# Equus caballus Phosphorylase kinase catalytic subunit gamma 2 (PHKG2) [A0A9L0S3U2]

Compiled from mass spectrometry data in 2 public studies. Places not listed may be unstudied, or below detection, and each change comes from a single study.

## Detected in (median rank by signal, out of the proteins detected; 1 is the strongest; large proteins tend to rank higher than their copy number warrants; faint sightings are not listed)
- right atrium [no. 1100 of 3000 (1 study)]
- left atrium [no. 1200 of 2800 (2 studies, 990 to 1500)]
- left ventricle [no. 1400 of 2700 (1 study)]